Mus musculus Nucleolar and spindle-associated protein 1 (Nusap1)

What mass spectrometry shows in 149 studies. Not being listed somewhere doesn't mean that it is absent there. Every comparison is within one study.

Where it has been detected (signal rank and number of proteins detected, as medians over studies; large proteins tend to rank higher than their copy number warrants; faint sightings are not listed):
- γδT17 cells — no. 220 of 6100 (1 study)
- lymph node T cells — no. 1100 of 7000 (1 study)
- induced regulatory T cells — no. 1200 of 3800 (1 study)
- pancreatic cancer organoids — no. 1500 of 5100 (1 study)
- neural stem cells — no. 1700 of 6000 (2 studies, 1500 to 1900)
- pre-B cells — no. 1200 of 3100 (1 study)
- lung tumor — no. 1600 of 4400 (1 study)
- ML-1 cells — no. 2100 of 7000 (1 study)
- CD4+ T cells — no. 2100 of 6600 (4 studies, 1700 to 3900)
- pluripotent stem cells — no. 2200 of 7000 (1 study)
- B cells — no. 2400 of 7500 (1 study)
- cytotoxic T cells — no. 2300 of 6400 (4 studies, 1800 to 2400)
- T cells — no. 2400 of 6800 (2 studies, 1400 to 3500)
- CD8+ T cells — no. 2400 of 6600 (9 studies, middle half 2100 to 2700)
- Th17 cells — no. 2300 of 6000 (1 study)
- MutuDC cells — no. 2400 of 6400 (1 study)
- CGR8 cells — no. 2500 of 6000 (1 study)
- gastruloids — no. 2300 of 5000 (1 study)
- MII oocytes — no. 2400 of 5200 (2 studies, 2000 to 2700)
- spleen — no. 2800 of 7000 (4 studies, 2100 to 4100)
- mIMCD-3 cells — no. 2400 of 5100 (2 studies, 2000 to 2800)
- thymus — no. 3100 of 7900 (2 studies, 2800 to 3400)
- bone marrow-derived macrophages — no. 2800 of 6300 (3 studies, 2700 to 4100)
- MEF cells — no. 2500 of 5100 (1 study)
- Th2 cells — no. 3000 of 7200 (2 studies, 2700 to 3400)
- Neuro-2a cells — no. 3000 of 6900 (3 studies, 2400 to 3800)
- J774A.1 cells — no. 2800 of 5900 (1 study)
- leukemia stem cells — no. 2800 of 6100 (2 studies, 2500 to 3100)
- Ba/F3 cells — no. 2700 of 5300 (2 studies, 2400 to 2900)
- pancreatic cancer cells — no. 3100 of 7100 (1 study)
- embryonic stem cells — no. 2600 of 5000 (23 studies, middle half 2300 to 3000)
- hepatoma cells — no. 3600 of 8600 (1 study)
- CLU177 cells — no. 2600 of 4100 (1 study)
- bone marrow neutrophils — no. 2400 of 3400 (1 study)
- femur — no. 3200 of 6200 (1 study)
- immortalized bone marrow-derived macrophages — no. 3300 of 6300 (1 study)
- MIN6 cells — no. 3800 of 8300 (1 study)
- KP-1 cells — no. 2500 of 3600 (1 study)
- lung adenocarcinoma cells — no. 3100 of 5500 (1 study)
- posterior presomitic mesoderm — no. 3600 of 7400 (1 study)
- anterior presomitic mesoderm — no. 3700 of 7500 (1 study)
- blood progenitor cells — no. 3900 of 8300 (1 study)
- fibroblasts — no. 3000 of 4800 (1 study)
- T-cell blasts — no. 2800 of 4100 (1 study)
- lineage-negative bone marrow cells — no. 2800 of 4000 (1 study)
- spermatogonia — no. 3400 of 5900 (2 studies, 2700 to 4100)
- Hepa 1-6 cells — no. 3800 of 7800 (1 study)
- bone marrow monocytes — no. 2800 of 4100 (1 study)
- late 2-cell embryo — no. 3200 of 5200 (2 studies, 2800 to 3600)
- bone marrow pro/pre-B cells — no. 2900 of 4200 (1 study)
- small cell lung cancer cells — no. 3400 of 5700 (1 study)
- somites — no. 3900 of 7500 (1 study)
- GT1-7 cells — no. 2900 of 4200 (1 study)
- late 1-cell embryo — no. 3300 of 5200 (2 studies, 2900 to 3700)
- pelvis — no. 3600 of 6100 (1 study)
- spermatocytes — no. 3800 of 7000 (1 study)
- round spermatids — no. 3900 of 7000 (1 study)
- E0771 cells — no. 3600 of 6000 (1 study)
- embryonic fibroblasts — no. 3900 of 6800 (7 studies, 2600 to 5000)
- BV-2 cells — no. 4000 of 7100 (2 studies, 3300 to 4700)
- activated splenocytes — no. 3500 of 5000 (1 study)
- spinal cord stem cell cultures — no. 4300 of 7700 (1 study)
- NIH-3T3 cells — no. 3700 of 5700 (3 studies, 3100 to 4600)
- forearm bone — no. 4000 of 6400 (1 study)
- neuroblastoma tumor — no. 4600 of 8200 (2 studies, 3900 to 5400)
- mast cells — no. 4200 of 6600 (1 study)
- colon — no. 4900 of 8800 (1 study)
- bone marrow inflammatory monocytes — no. 4300 of 6700 (1 study)
- muscle stem cells — no. 4400 of 6900 (1 study)
- kidney — no. 4400 of 6800 (1 study)
- IMG microglial cells — no. 5200 of 7700 (2 studies, 4700 to 5600)
- embryo head — no. 5100 of 7400 (1 study)

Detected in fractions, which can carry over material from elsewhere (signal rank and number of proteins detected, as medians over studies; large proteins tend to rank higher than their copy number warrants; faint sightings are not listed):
- dental epithelium, cytoplasm — no. 100 of 790 (1 study)
- embryonic stem cells, mitotic chromosomes — no. 760 of 3100 (1 study)
- embryonic stem cells, chromatin — no. 810 of 3400 (6 studies, 370 to 1100)
- embryonic stem cells, nucleus — no. 1400 of 6700 (1 study)
- early differentiated embryonic stem cells, chromatin — no. 1100 of 4200 (1 study)
- pluripotent stem cells, chromatin — no. 1300 of 5600 (1 study)
- epiblast stem cells, chromatin — no. 1200 of 4000 (1 study)

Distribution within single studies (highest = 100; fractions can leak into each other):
- MII oocytes 100, blastocyst 69, late 1-cell embryo 57, late 2-cell embryo 52, down to morula 25

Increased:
- naive CD4 T cells from mouse lymph nodes, FACS sorted and activated for 20 h on plate-bound anti-CD3 and anti-CD28 | Cmtr1 conditional knockout vs control | 1.8x (n=4)
- B cells purified from lymph nodes of adult C57BL/6 mice | anti-CD40 (40 h) vs naive | quantified only in CD40 (n=3)
- B cells purified from lymph nodes of adult C57BL/6 mice | anti-CD40 + IL-4 (40 h) vs naive | quantified only in CD40 + IL-4 (n=3)
- B cells purified from lymph nodes of adult C57BL/6 mice | anti-IgM (40 h) vs naive | quantified only in IgM (n=3)
- B cells purified from lymph nodes of adult C57BL/6 mice | anti-IgM + anti-CD40 (40 h) vs naive | quantified only in IgM + CD40 (n=3); this study has 2 more such comparisons
- mouse C3H10T1/2 cells | Acly shRNA knockdown vs control | 1.9x (n=3)
- activated OT-1 CD8 T cells expanded in culture from mouse lymph nodes, fixed and sorted by cell cycle phase | late G1 (high phospho-Rb) vs G0/early G1 (low phospho-Rb) | 2.3x (n=3)
- activated OT-1 CD8 T cells expanded in culture from mouse lymph nodes, fixed and sorted by cell cycle phase | S phase vs late G1 phase | 4.1x (n=3)
- activated OT-1 CD8 T cells expanded in culture from mouse lymph nodes, fixed and sorted by cell cycle phase | G2 and M phase vs late G1 phase | 6.3x (n=3)
- CD8+ T cells from wild-type mice | CD3/CD28 stimulation for 48 h vs not stimulated, Foxk1 knockout | quantified only in KO 48 h (n=4)
- mouse embryonic fibroblasts and early iPSC colonies during reprogramming with Yamanaka factors | CYLD-deficient vs wild-type, day 4 of reprogramming | 1.9x (n=3)
- chromatin purified by SPACE from 46C mouse embryonic stem cells | 2i + LIF medium vs serum + LIF medium | 2.2x (n=2)
- ZFP143-FKBP knock-in E14 mouse embryonic stem cells | dTAG-V1 (24 h) vs DMSO | 1.5x (n=4)
- intestinal epithelial cells isolated from the colon of mice | wild-type Citrobacter rodentium infection vs uninfected | 1.8x (n=2)
- mouse MBEC4 brain microvascular endothelial cells | GCN2iB vs DMSO, in normal arginine medium | 1.6x (n=3)
- mouse MH22a hepatoma cells | tirapazamine-resistant subline (kept in 5 µM tirapazamine) vs parental line | 1.9x (n=3)
- mouse NIH3T3 fibroblasts, fixed and sorted by cell cycle phase | G2 and M phase vs G1 phase | 3.5x (n=4)

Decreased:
- mouse oocytes and preimplantation embryos | 8-cell embryo vs 4-cell embryo | 1.7x (n=3)
- splenic follicular B cells from mice, sorted and activated in culture with anti-IgM and IL-4 for 24 h | Myc knockout vs control | 3.2x (n=3)
- splenic CD23+ B cells from mice, purified and stimulated in vitro | TLR9 ligand added vs none, in wild-type B cells stimulated with anti-IgM and anti-CD40 | 2.4x (n=4)
- splenic CD23+ B cells from mice, purified and stimulated in vitro | TLR9 ligand added vs none, in Rock1 knockout B cells stimulated with anti-IgM and anti-CD40 | 2.6x (n=4)
- mouse Ba/F3 cells expressing FLT3-ITD with the insertion in the juxtamembrane domain | quizartinib (24 h) vs untreated | 1.8x (n=4)
- tibial bone marrow of adult male C57BL/6JCrl mice | adenine-induced chronic kidney disease vs control diet, both vehicle-treated | 1.7x (n=5)
- cytoplasmic fraction of bone marrow cells from INR leukemic mice co-cultured with bone marrow endothelial cells | Compound 27 Elovl1 inhibitor (5 days) vs vehicle | 1.5x (n=3)
- membrane fraction of bone marrow cells from INR leukemic mice co-cultured with bone marrow endothelial cells | Compound 27 Elovl1 inhibitor (7 days) vs vehicle | 3.2x (n=3)
- primary CD4+ T cells from mice transduced with an empty vector | CD3/CD28 activation for 24 h vs non-stimulated, empty vector | 1.7x (n=4)
- primary CD4+ T cells from mice transduced with an empty vector | CD3/CD28 activation for 48 h vs non-stimulated, empty vector | 2.5x (n=4)
- CD8+ T cells from wild-type mice | Foxk1 knockout vs wild type, CD3/CD28 stimulation for 24 h | 2.1x (n=4)
- EpCAM+ colonic epithelial cells sorted from distal colon of C57BL/6 mice | C. rodentium-attached vs non-attached cells, wild-type infection at 6 dpi | 2.1x (n=3)
- EpCAM+ colonic epithelial cells sorted from distal colon of C57BL/6 mice | C. rodentium-attached vs non-attached cells, CRM12 infection at 6 dpi | 1.6x (n=3)
- cultured early preimplantation embryos of mice | untreated culture for 12 h vs 0 h | 3x (n=2)
- mouse E14Tg2a embryonic stem cells | CHIR99021 only (PD0325901 withdrawn) for 3 days vs 2iL | 2.2x (n=3)
- mouse embryonic stem cell-derived gastruloids | 72 h vs 0 h | 1.9x (n=3)
- mouse embryonic stem cell-derived gastruloids | 96 h vs 0 h | 2.2x (n=3)
- mouse embryonic stem cell-derived gastruloids | 120 h vs 0 h | 1.9x (n=3)
- J774.2 mouse macrophage cells | Mycobacterium tuberculosis infection (MOI 5, 24 h) vs uninfected | 3.8x (n=3)
- mouse oocytes and preimplantation embryos | late 1-cell embryo vs MII oocyte | 1.7x (n=3)
- cultured primary mouse mast cells | IgE, IL-4 and IL-33 vs untreated | 2.4x (n=4)
- mouse MBEC4 brain microvascular endothelial cells | low arginine vs normal arginine medium, both with DMSO | 1.9x (n=3)
- mouse MBEC4 brain microvascular endothelial cells | low arginine vs normal arginine medium, both with GCN2iB | 2.5x (n=3)
- oocyte-like cells (mini-oocytes) induced in culture from mouse embryonic stem cells vs fully grown oocytes collected from ovaries of mice | 4F mini-oocytes (day 21) vs in vivo fully grown oocytes | quantified only in In vivo oocytes (n=3)
- oocyte-like cells (mini-oocytes) induced in culture from mouse embryonic stem cells vs fully grown oocytes collected from ovaries of mice | 8F mini-oocytes (day 21) vs in vivo fully grown oocytes | quantified only in In vivo oocytes (n=3)
- MutuDC dendritic cell line from mouse | CpG vs mock | 4.9x (n=3)
- NIH3T3 mouse fibroblast stable clones expressing human Erk1 | day 3 vs day 1 after plating, wild-type Erk1 | 5.7x (n=3)
- NIH3T3 mouse fibroblast stable clones expressing human Erk1 | day 3 vs day 1 after plating, Erk1 R84S | 2.5x (n=3)
- NIH3T3 mouse fibroblast stable clones expressing human Erk1 | day 3 vs day 1 after plating, Erk1 R84H | 2.8x (n=3)
- mouse RAW264.7 macrophage cell line | IFN-γ and LPS (24 h) vs untreated | 8.3x (n=3, technical repeats)
- RAW264.7-Dox-Cas9 mouse macrophage cells with Cas9 induced by doxycycline | LPS vs untreated, in ROSA control knockout cells | 2.3x (n=3)
- sorted male germ cells from mouse testis | round spermatids vs late diplotene spermatocytes | 3.1x (n=3)
- small intestinal crypts of young mice | dietary restriction vs ad libitum feeding | 2.7x (n=4)
- spleen of C57BL/6J mice | 4 weeks vs 1 week of age | 2.7x (n=10)
- spleen of C57BL/6J mice | 8 weeks vs 4 weeks of age | 2.4x (n=10)
- in vitro-expanded IL-17-producing γδ T cells from mouse lymph nodes | IL-1β and IL-23 (psoriatic) vs IL-7 alone (homeostatic) | 1.9x (n=12)

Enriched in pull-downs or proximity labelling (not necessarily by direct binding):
- streptavidin pull-downs of EdU-labelled DNA-bound proteins from murine polyomavirus-infected C57 mouse embryonic fibroblasts | EdU pulse-chase (2 h) vs DMSO control with 2 h chase | 11x (n=5)
- streptavidin pull-downs of biotinylated proteins from S-phase synchronized mouse NIH3T3 cells | POLE3-TurboID pull-down vs control | quantified only in POLE3 (n=2)
- streptavidin pull-downs with biotinylated RNA oligonucleotides from lysate of mouse NSC-34 cells | Biotin-pd7SK pull-down vs scrambled Biotin-scr control | quantified only in 7SK pull-down (n=3)

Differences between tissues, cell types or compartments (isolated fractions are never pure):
- Mus musculus bone marrow monocytes | CD11b-high vs CD11b-low precursors, both from control mice | 1.6x lower (n=4)

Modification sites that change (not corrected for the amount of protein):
- S153 phosphorylation (Q9ERH4): mouse Ba/F3 pro-B cells expressing JAK2 | JAK2 V617F vs wild-type JAK2, both untreated | 1.6x higher (n=4)
- S246 and/or T250 phosphorylation (Q9ERH4): mouse Ba/F3 pro-B cells expressing JAK2 V617F | Ybx1 shRNA knockdown vs non-targeting shRNA | 2.2x higher (n=4)
- S290 phosphorylation (Q9ERH4): mouse Ba/F3 pro-B cells expressing JAK2 | EPO vs untreated, wild-type JAK2 | 4x lower (n=4)
- S318 phosphorylation (Q9ERH4): mouse Ba/F3 pro-B cells expressing JAK2 | EPO vs untreated, wild-type JAK2 | 3.5x lower (n=4)
- S318 phosphorylation (Q9ERH4): mouse Ba/F3 pro-B cells expressing JAK2 | ruxolitinib and EPO vs EPO alone, wild-type JAK2 | 3x higher (n=4)
- S318 and/or T323 phosphorylation (Q9ERH4): mouse Ba/F3 pro-B cells expressing JAK2 V617F | Ybx1 shRNA knockdown vs non-targeting shRNA | 2.6x higher (n=4)
- T323 phosphorylation (Q9ERH4): mouse Ba/F3 pro-B cells expressing JAK2 | EPO vs untreated, wild-type JAK2 | 3.5x lower (n=4)
- T323 phosphorylation (Q9ERH4): mouse Ba/F3 pro-B cells expressing JAK2 | ruxolitinib and EPO vs EPO alone, wild-type JAK2 | 3x higher (n=4)
- T323 phosphorylation (Q9ERH4): mouse embryonic stem cells grown in SILAC medium | etoposide (0.5 µM, 4 h) vs untreated | 8.4x lower (n=2)
- T332 and/or S337 phosphorylation (Q9ERH4): Erk1-knockout, Erk2-null mouse embryonic stem cells expressing analogue-sensitive Erk2 Q103A and inducible cRAF-ErT2 | 4OHT induction of cRAF-ErT2 (2 h) vs non-induced, both with DMSO | 1.8x higher (n=3)